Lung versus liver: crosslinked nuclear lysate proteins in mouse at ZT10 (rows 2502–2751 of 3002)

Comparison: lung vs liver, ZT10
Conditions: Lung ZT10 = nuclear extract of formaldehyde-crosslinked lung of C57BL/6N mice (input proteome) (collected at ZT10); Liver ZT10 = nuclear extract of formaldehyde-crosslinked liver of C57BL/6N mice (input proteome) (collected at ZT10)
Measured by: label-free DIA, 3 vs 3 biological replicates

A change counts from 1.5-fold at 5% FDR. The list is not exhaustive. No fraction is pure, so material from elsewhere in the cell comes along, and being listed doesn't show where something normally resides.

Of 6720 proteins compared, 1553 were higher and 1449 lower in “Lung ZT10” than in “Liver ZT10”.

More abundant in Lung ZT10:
Gene name	Protein id	Protein	Fold change	Replicates agreeing
Ahr	P30561	Aryl hydrocarbon receptor	2.5-fold	2/2
Tmem201	A2A8U2	Transmembrane protein 201	2.5-fold	3/3
Ctdspl2	Q8BG15	CTD small phosphatase-like protein 2	2.5-fold	3/3
Slk	O54988	STE20-like serine/threonine-protein kinase	2.5-fold	3/3
Ppp1cb	P62141	Serine/threonine-protein phosphatase PP1-beta catalytic subunit	2.5-fold	3/3
Brd7	O88665	Bromodomain-containing protein 7	2.5-fold	3/3
Afdn	Q9QZQ1	Afadin	2.5-fold	3/3
H2bc18	Q64525	Histone H2B type 2-B	2.5-fold	3/3
Pgam2	O70250	Phosphoglycerate mutase 2	2.5-fold	3/3
Map3k20	Q9ESL4	Mitogen-activated protein kinase kinase kinase 20	2.5-fold	3/3
Rab35	Q6PHN9	Ras-related protein Rab-35	2.5-fold	3/3
Nt5c3b	Q3UFY7	7-methylguanosine phosphate-specific 5'-nucleotidase	2.5-fold	3/3
Pdlim4	P70271	PDZ and LIM domain protein 4	2.5-fold	3/3
Q80X32	Q80X32	UPF0461 protein C5orf24 homolog	2.5-fold	3/3
Tax1bp1	Q3UKC1	Tax1-binding protein 1 homolog	2.5-fold	3/3
Usp54	Q8BL06	Ubiquitin carboxyl-terminal hydrolase 54	2.5-fold	3/3
Tmx3	Q8BXZ1	Protein disulfide-isomerase TMX3	2.5-fold	3/3
Irf2bpl	Q8K3X4	Probable E3 ubiquitin-protein ligase IRF2BPL	2.5-fold	3/3
Lpl	P11152	Lipoprotein lipase	2.5-fold	3/3
Pde6d	O55057	Retinal rod rhodopsin-sensitive cGMP 3',5'-cyclic phosphodiesterase subunit delta	2.5-fold	3/3
Stk10	O55098	Serine/threonine-protein kinase 10	2.5-fold	3/3
H4c1	P62806	Histone H4	2.5-fold	3/3
Arhgap18	Q8K0Q5	Rho GTPase-activating protein 18	2.5-fold	3/3
Flot1	O08917	Flotillin-1	2.5-fold	3/3
Rapgef6	Q5NCJ4	Isoform of Q5NCJ0, Rap guanine nucleotide exchange factor (GEF) 6	2.5-fold	3/3
Dctn6	Q9WUB4	Dynactin subunit 6	2.5-fold	3/3
Phldb2	Q8K1N2	Pleckstrin homology-like domain family B member 2	2.5-fold	3/3
Il16	O54824	Pro-interleukin-16	2.5-fold	3/3
Dapk2	Q8VDF3	Death-associated protein kinase 2	2.5-fold	3/3
Hist1h2af	Q8CGP5	Histone H2A type 1-F	2.5-fold	3/3
Vezf1	Q5SXC4	Vascular endothelial zinc finger 1	2.4-fold	3/3
Ptpn11	P35235	Tyrosine-protein phosphatase non-receptor type 11	2.4-fold	3/3
Renbp	P82343	N-acylglucosamine 2-epimerase	2.4-fold	3/3
Bptf	A2A654	Bromodomain PHD finger transcription factor	2.4-fold	3/3
Pls3	Q99K51	Plastin-3	2.4-fold	3/3
Nudcd3	Q8R1N4	NudC domain-containing protein 3	2.4-fold	3/3
Kif5b	Q61768	Kinesin-1 heavy chain	2.4-fold	3/3
Ywhae	P62259	14-3-3 protein epsilon	2.4-fold	3/3
Ctbp1	O88712	C-terminal-binding protein 1	2.4-fold	3/3
Akr1b1	P45376	Aldo-keto reductase family 1 member B1	2.4-fold	3/3
Cp	Q61147	Ceruloplasmin	2.4-fold	3/3
Cd2ap	Q9JLQ0	CD2-associated protein	2.4-fold	3/3
Tmem109	Q3UBX0	Voltage-gated monoatomic cation channel TMEM109	2.4-fold	3/3
Rock1	P70335	Rho-associated protein kinase 1	2.4-fold	3/3
Akr1b10	G5E895	Aldo-keto reductase family 1, member B10 (aldose reductase)	2.4-fold	3/3
Trappc12	Q8K2L8	Trafficking protein particle complex subunit 12	2.4-fold	3/3
Tbc1d2b	Q3U0J8	TBC1 domain family member 2B	2.4-fold	3/3
Trio	Q0KL02	Triple functional domain protein	2.4-fold	3/3
Card19	Q9D1I2	Caspase recruitment domain-containing protein 19	2.4-fold	3/3
Irf2bp2	E9Q1P8	Interferon regulatory factor 2-binding protein 2	2.4-fold	3/3
Vipas39	Q8BGQ1	Spermatogenesis-defective protein 39 homolog	2.4-fold	3/3
Selenos	Q9BCZ4	Selenoprotein S	2.4-fold	3/3
Nostrin	Q6WKZ7	Nostrin	2.4-fold	3/3
Arfgap3	Q9D8S3	ADP-ribosylation factor GTPase-activating protein 3	2.4-fold	3/3
Mpp1	P70290	55 kDa erythrocyte membrane protein	2.4-fold	3/3
Stxbp5	Q8K400	Syntaxin-binding protein 5	2.4-fold	3/3
Bmi1	P25916	Polycomb complex protein BMI-1	2.4-fold	3/3
Smurf2	A2A5Z6	E3 ubiquitin-protein ligase SMURF2	2.4-fold	3/3
Rcor3	Q6PGA0	REST corepressor 3	2.4-fold	3/3
D8Ertd738e	Q8R1F0	Leydig cell tumor 10 kDa protein homolog	2.4-fold	3/3
Rtn3	Q9ES97	Reticulon-3	2.4-fold	3/3
Itm2b	O89051	Integral membrane protein 2B	2.4-fold	3/3
Stxbp6	Q8R3T5	Syntaxin-binding protein 6	2.4-fold	3/3
Akr1b7	P21300	Aldo-keto reductase family 1 member B7	2.4-fold	3/3
Nisch	Q80TM9	Nischarin	2.3-fold	3/3
Maged2	Q9ER67	MAGE family member D2	2.3-fold	3/3
Evpl	Q9D952	Envoplakin	2.3-fold	3/3
Clasp2	Q8BRT1	CLIP-associating protein 2	2.3-fold	3/3
Adprs	Q8CG72	ADP-ribosylhydrolase ARH3	2.3-fold	3/3
Snx18	Q91ZR2	Sorting nexin-18	2.3-fold	3/3
Rbms1	Q91W59	RNA-binding motif, single-stranded-interacting protein 1	2.3-fold	3/3
Ctnnb1	Q02248	Catenin beta-1	2.3-fold	3/3
Cgn	P59242	Cingulin	2.3-fold	3/3
Tubb5	P99024	Tubulin beta-5 chain	2.3-fold	3/3
Csnk1g3	Q8C4X2	Casein kinase I isoform gamma-3	2.3-fold	3/3
Heca	Q3V1N5	Hdc homolog, cell cycle regulator	2.3-fold	3/3
Parp4	E9PYK3	Protein mono-ADP-ribosyltransferase PARP4	2.3-fold	3/3
Sowahb	Q8BZW2	Ankyrin repeat domain-containing protein SOWAHB	2.3-fold	3/3
Rab5a	Q9CQD1	Ras-related protein Rab-5A	2.3-fold	3/3
Trappc4	Q9ES56	Trafficking protein particle complex subunit 4	2.3-fold	3/3
Mideas	E9Q2I4	Mitotic deacetylase associated SANT domain protein	2.3-fold	3/3
Tmem106b	Q80X71	Transmembrane protein 106B	2.3-fold	2/2
Foxp1	P58462	Forkhead box protein P1	2.3-fold	3/3
Glg1	Q61543	Golgi apparatus protein 1	2.3-fold	3/3
Prkcq	Q02111	Protein kinase C theta type	2.3-fold	3/3
Pttg1ip	Q8R143	Pituitary tumor-transforming gene 1 protein-interacting protein	2.3-fold	3/3
Reps2	Q80XA6	RalBP1-associated Eps domain-containing protein 2	2.3-fold	3/3
Phf2	Q9WTU0	Lysine-specific demethylase PHF2	2.3-fold	3/3
Tfrc	Q62351	Transferrin receptor protein 1	2.3-fold	3/3
Lemd3	Q9WU40	Inner nuclear membrane protein Man1	2.3-fold	3/3
Dync1li1	Q8R1Q8	Cytoplasmic dynein 1 light intermediate chain 1	2.3-fold	3/3
Rcc2	Q8BK67	Protein RCC2	2.3-fold	3/3
Tbc1d10a	P58802	TBC1 domain family member 10A	2.3-fold	3/3
Baz1a	O88379	Bromodomain adjacent to zinc finger domain protein 1A	2.3-fold	3/3
Rab21	P35282	Ras-related protein Rab-21	2.3-fold	3/3
Cdc23	Q8BGZ4	Cell division cycle protein 23 homolog	2.3-fold	3/3
Kat7	Q5SVQ0	Histone acetyltransferase KAT7	2.3-fold	3/3
Prkar1a	Q9DBC7	cAMP-dependent protein kinase type I-alpha regulatory subunit	2.3-fold	3/3
Ckap5	A2AGT5	Cytoskeleton-associated protein 5	2.3-fold	3/3
Fcho2	Q3UQN2	F-BAR domain only protein 2	2.3-fold	3/3
Pfkfb2	P70265	6-phosphofructo-2-kinase/fructose-2,6-bisphosphatase 2	2.3-fold	3/3
Ighg2c	A0A0A6YY53	Isoform of F6TQW2, Immunoglobulin heavy constant gamma 2C	2.3-fold	3/3
Cdk17	Q8K0D0	Cyclin-dependent kinase 17	2.3-fold	3/3
Ywhab	Q9CQV8	14-3-3 protein beta/alpha	2.2-fold	3/3
Gpx7	Q99LJ6	Glutathione peroxidase 7	2.2-fold	3/3
Gbp9	Q8BTS3	Guanylate-binding protein 9	2.2-fold	3/3
Paox	Q8C0L6	Peroxisomal N(1)-acetyl-spermine/spermidine oxidase	2.2-fold	3/3
Strn	O55106	Striatin	2.2-fold	3/3
Mical3	Q8CJ19	[F-actin]-monooxygenase MICAL3	2.2-fold	3/3
RtcA	Q9D7H3	RNA 3'-terminal phosphate cyclase	2.2-fold	3/3
Stx2	Q00262	Syntaxin-2	2.2-fold	3/3
Mtmr3	Q8K296	Phosphatidylinositol-3,5-bisphosphate 3-phosphatase MTMR3	2.2-fold	3/3
Rbsn	Q80Y56	Rabenosyn-5	2.2-fold	3/3
Chchd6	Q91VN4	MICOS complex subunit Mic25	2.2-fold	3/3
Vdac2	Q60930	Non-selective voltage-gated ion channel VDAC2	2.2-fold	3/3
Tbc1d10b	Q8BHL3	TBC1 domain family member 10B	2.2-fold	3/3
Adprh	P54923	ADP-ribosylhydrolase ARH1	2.2-fold	3/3
Nckap5	E9QAE1	NCK-associated protein 5	2.2-fold	3/3
Pacsin2	Q9WVE8	Protein kinase C and casein kinase substrate in neurons protein 2	2.2-fold	3/3
Dctn3	Q9Z0Y1	Dynactin subunit 3	2.2-fold	3/3
Fndc3b	Q6NWW9	Fibronectin type III domain-containing protein 3B	2.2-fold	3/3
Flii	Q9JJ28	Protein flightless-1 homolog	2.2-fold	3/3
Sp100	O35892	Nuclear autoantigen Sp-100	2.2-fold	3/3
Tor1b	Q9ER41	Torsin-1B	2.2-fold	3/3
Taok1	Q5F2E8	Serine/threonine-protein kinase TAO1	2.2-fold	3/3

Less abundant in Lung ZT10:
Gene	Accession	Protein name	Fold change	Replicates agreeing
Snap47	Q8R570	Synaptosomal-associated protein 47	2.4-fold	3/3
Kpna3	O35344	Importin subunit alpha-4	2.4-fold	3/3
Pcmtd1	P59913	Protein-L-isoaspartate O-methyltransferase domain-containing protein 1	2.4-fold	3/3
Rpn1	Q91YQ5	Dolichyl-diphosphooligosaccharide--protein glycosyltransferase subunit 1	2.4-fold	3/3
Plekha6	Q7TQG1	Pleckstrin homology domain-containing family A member 6	2.4-fold	3/3
Fcgrt	Q61559	IgG receptor FcRn large subunit p51	2.4-fold	3/3
Tsfm	Q9CZR8	Elongation factor Ts, mitochondrial	2.4-fold	3/3
Abcf3	Q8K268	ATP-binding cassette sub-family F member 3	2.4-fold	3/3
Ndufaf3	Q9JKL4	NADH dehydrogenase [ubiquinone] 1 alpha subcomplex assembly factor 3	2.4-fold	3/3
Heatr1	G3X9B1	HEAT repeat-containing protein 1	2.4-fold	3/3
Zfp36l1	P23950	mRNA decay activator protein ZFP36L1	2.4-fold	3/3
Eif2b4	Q61749	Translation initiation factor eIF2B subunit delta	2.4-fold	3/3
Fam162a	Q9D6U8	Protein FAM162A	2.4-fold	3/3
Mrpl53	Q9D1H8	Large ribosomal subunit protein mL53	2.4-fold	3/3
Ndufs3	Q9DCT2	NADH dehydrogenase [ubiquinone] iron-sulfur protein 3, mitochondrial	2.4-fold	3/3
Prkra	Q9WTX2	Interferon-inducible double-stranded RNA-dependent protein kinase activator A	2.3-fold	3/3
Rack1	P68040	Small ribosomal subunit protein RACK1	2.3-fold	3/3
Txnrd1	Q9JMH6	Thioredoxin reductase 1, cytoplasmic	2.3-fold	3/3
Rnf14	Q9JI90	E3 ubiquitin-protein ligase RNF14	2.3-fold	3/3
Gfus	P23591	GDP-L-fucose synthase	2.3-fold	3/3
Ppa2	Q91VM9	Inorganic pyrophosphatase 2, mitochondrial	2.3-fold	3/3
Psmb7	P70195	Proteasome subunit beta type-7	2.3-fold	3/3
Dtd2	Q8BHA3	D-aminoacyl-tRNA deacylase 2	2.3-fold	3/3
Wipi2	Q80W47	WD repeat domain phosphoinositide-interacting protein 2	2.3-fold	3/3
Fam8a1	Q3URQ4	Family with sequence similarity 8, member A1	2.3-fold	3/3
Ncln	Q8VCM8	BOS complex subunit NCLN	2.3-fold	3/3
Mtrfr	Q80VP5	Mitochondrial translation release factor in rescue	2.3-fold	3/3
Lyrm4	Q8K215	LYR motif-containing protein 4	2.3-fold	3/3
Gtpbp10	Q8K013	GTP-binding protein 10	2.3-fold	2/2
Mtus1	Q5HZI1	Microtubule-associated tumor suppressor 1 homolog	2.3-fold	3/3
Tprkb	Q8QZZ7	EKC/KEOPS complex subunit Tprkb	2.3-fold	3/3
Foxa2	P35583	Hepatocyte nuclear factor 3-beta	2.3-fold	3/3
Mif4gd	Q3UBZ5	MIF4G domain-containing protein	2.3-fold	3/3
Ptgr2	Q8VDQ1	Prostaglandin reductase 2	2.3-fold	3/3
Scyl3	Q9DBQ7	Protein-associating with the carboxyl-terminal domain of ezrin	2.3-fold	3/3
Pcmtd2	Q8BHD8	Protein-L-isoaspartate O-methyltransferase domain-containing protein 2	2.3-fold	3/3
Lypla2	Q9WTL7	Acyl-protein thioesterase 2	2.3-fold	3/3
Eif5a	P63242	Eukaryotic translation initiation factor 5A-1	2.3-fold	3/3
Arih2	Q9Z1K6	E3 ubiquitin-protein ligase ARIH2	2.3-fold	3/3
Hmox1	P14901	Heme oxygenase 1	2.3-fold	3/3
P4hb	P09103	Protein disulfide-isomerase	2.3-fold	3/3
Sec31a	Q3UPL0	Protein transport protein Sec31A	2.3-fold	3/3
Nmral1	Q8K2T1	NmrA-like family domain-containing protein 1	2.3-fold	3/3
Ascc1	Q9D8Z1	Activating signal cointegrator 1 complex subunit 1	2.3-fold	3/3
Ide	Q9JHR7	Insulin-degrading enzyme	2.3-fold	3/3
Fkbp8	O35465	Peptidyl-prolyl cis-trans isomerase FKBP8	2.3-fold	3/3
Ddost	O54734	Dolichyl-diphosphooligosaccharide--protein glycosyltransferase 48 kDa subunit	2.3-fold	3/3
Eif4g1	Q6NZJ6	Eukaryotic translation initiation factor 4 gamma 1	2.3-fold	3/3
Coq8b	Q566J8	Atypical kinase COQ8B, mitochondrial	2.3-fold	3/3
Afg2b	A0A7N9VSG0	ATPase family gene 2 protein homolog B	2.3-fold	3/3
Bccip	Q9CWI3	BRCA2 and CDKN1A-interacting protein	2.3-fold	3/3
Eef1g	Q9D8N0	Elongation factor 1-gamma	2.3-fold	3/3
Map2k2	Q63932	Dual specificity mitogen-activated protein kinase kinase 2	2.2-fold	3/3
Ptrh2	Q8R2Y8	Peptidyl-tRNA hydrolase 2, mitochondrial	2.2-fold	3/3
Snx24	Q9CRB0	Sorting nexin-24	2.2-fold	3/3
Man2b1	O09159	Lysosomal alpha-mannosidase	2.2-fold	3/3
Bag4	Q8CI61	BAG family molecular chaperone regulator 4	2.2-fold	3/3
Nmi	O35309	N-myc-interactor	2.2-fold	3/3
Uchl5	Q9WUP7	Ubiquitin carboxyl-terminal hydrolase isozyme L5	2.2-fold	3/3
Srm	Q64674	Spermidine synthase	2.2-fold	3/3
Psme3	P61290	Proteasome activator complex subunit 3	2.2-fold	3/3
Gusb	P12265	Beta-glucuronidase	2.2-fold	2/2
Auh	Q9JLZ3	Methylglutaconyl-CoA hydratase, mitochondrial	2.2-fold	3/3
Tigar	Q8BZA9	Fructose-2,6-bisphosphatase TIGAR	2.2-fold	3/3
Eno1	P17182	Alpha-enolase	2.2-fold	3/3
Metap1	Q8BP48	Methionine aminopeptidase 1	2.2-fold	3/3
Pstpip2	Q99M15	Proline-serine-threonine phosphatase-interacting protein 2	2.2-fold	3/3
Gpi	P06745	Glucose-6-phosphate isomerase	2.2-fold	3/3
Aimp2	Q8R010	Aminoacyl tRNA synthase complex-interacting multifunctional protein 2	2.2-fold	3/3
Tango2	P54797	Transport and Golgi organization 2 homolog	2.2-fold	3/3
Sdc1	P18828	Syndecan-1	2.2-fold	3/3
Ciao1	Q99KN2	Probable cytosolic iron-sulfur protein assembly protein CIAO1	2.2-fold	3/3
Ppid	Q9CR16	Peptidyl-prolyl cis-trans isomerase D	2.2-fold	3/3
Kif13b	A0A286YCV9	Kinesin family member 13B	2.2-fold	3/3
Rbm4b	Q8VE92	RNA-binding protein 4B	2.2-fold	3/3
Rrp7a	Q9D1C9	Ribosomal RNA-processing protein 7 homolog A	2.2-fold	3/3
Tor1a	Q9ER39	Torsin-1A	2.2-fold	3/3
Fth1	P09528	Ferritin heavy chain	2.2-fold	3/3
Acad12	D3Z7X0	Acyl-Coenzyme A dehydrogenase family, member 12	2.2-fold	3/3
Smyd5	Q3TYX3	Protein-lysine N-trimethyltransferase SMYD5	2.2-fold	3/3
Lamp2	P17047	Lysosome-associated membrane glycoprotein 2	2.2-fold	3/3
Kank1	E9Q238	KN motif and ankyrin repeat domains 1	2.2-fold	3/3
Insr	P15208	Insulin receptor	2.2-fold	3/3
Mtx2	O88441	Metaxin-2	2.2-fold	3/3
Ckmt2	Q6P8J7	Creatine kinase S-type, mitochondrial	2.2-fold	3/3
Afg3l2	Q8JZQ2	Mitochondrial inner membrane m-AAA protease component AFG3L2	2.2-fold	3/3
Yme1l1	O88967	ATP-dependent zinc metalloprotease YME1L1	2.1-fold	3/3
Emc2	Q9CRD2	ER membrane protein complex subunit 2	2.1-fold	3/3
Meak7	Q8K0P3	MTOR-associated protein MEAK7	2.1-fold	3/3
Abcf1	Q6P542	ATP-binding cassette sub-family F member 1	2.1-fold	3/3
Rtcb	Q99LF4	RNA-splicing ligase RtcB homolog	2.1-fold	3/3
Ap5s1	A2ANC6	Isoform of Q9D742, Adaptor-related protein 5 complex, sigma 1 subunit	2.1-fold	3/3
Bzw1	Q9CQC6	eIF5-mimic protein 2	2.1-fold	3/3
Denr	Q9CQJ6	Density-regulated protein	2.1-fold	3/3
Kifbp	Q6ZPU9	KIF-binding protein	2.1-fold	3/3
Cyb5r3	Q9DCN2	NADH-cytochrome b5 reductase 3	2.1-fold	3/3
Stat2	Q9WVL2	Signal transducer and activator of transcription 2	2.1-fold	3/3
Pitrm1	Q8K411	Presequence protease, mitochondrial	2.1-fold	3/3
Pja1	O55176	E3 ubiquitin-protein ligase Praja-1	2.1-fold	3/3
Ptges2	Q8BWM0	Prostaglandin E synthase 2	2.1-fold	3/3
Emc3	Q99KI3	ER membrane protein complex subunit 3	2.1-fold	3/3
Sik3	Q6P4S6	Serine/threonine-protein kinase SIK3	2.1-fold	3/3
Fam83h	Q148V8	Protein FAM83H	2.1-fold	3/3
Tjp3	Q9QXY1	Tight junction protein ZO-3	2.1-fold	3/3
Uap1	Q91YN5	UDP-N-acetylhexosamine pyrophosphorylase	2.1-fold	3/3
Plin2	P43883	Perilipin-2	2.1-fold	3/3
Timm50	Q9D880	Mitochondrial import inner membrane translocase subunit TIM50	2.1-fold	3/3
Erf	P70459	ETS domain-containing transcription factor ERF	2.1-fold	2/2
Cope	O89079	Coatomer subunit epsilon	2.1-fold	3/3
Ahsa1	Q8BK64	Activator of 90 kDa heat shock protein ATPase homolog 1	2.1-fold	3/3
Ptdss1	Q99LH2	Phosphatidylserine synthase 1	2.1-fold	3/3
Ndufb4	Q9CQC7	NADH dehydrogenase [ubiquinone] 1 beta subcomplex subunit 4	2.1-fold	3/3
Paxx	Q8K0Y7	Protein PAXX	2.1-fold	3/3
Jpt1	P97825	Jupiter microtubule associated homolog 1	2.1-fold	3/3
Ift81	O35594	Intraflagellar transport protein 81 homolog	2.1-fold	3/3
Dicer1	Q8R418	Endoribonuclease Dicer	2.1-fold	2/2
Ctsh	P49935	Pro-cathepsin H	2.1-fold	2/2
Eif5b	Q05D44	Eukaryotic translation initiation factor 5B	2.1-fold	3/3
Psmb6	Q60692	Proteasome subunit beta type-6	2.1-fold	3/3
Mri1	Q9CQT1	Methylthioribose-1-phosphate isomerase	2.1-fold	3/3
Sphk2	Q9JIA7	Sphingosine kinase 2	2.1-fold	3/3
Rab4a	P56371	Ras-related protein Rab-4A	2.1-fold	3/3
Letm1	Q9Z2I0	Mitochondrial proton/calcium exchanger protein	2-fold	3/3
Ndufaf7	Q9CWG8	Protein arginine methyltransferase NDUFAF7, mitochondrial	2-fold	3/3
Ivns1abp	Q920Q8	Influenza virus NS1A-binding protein homolog	2-fold	3/3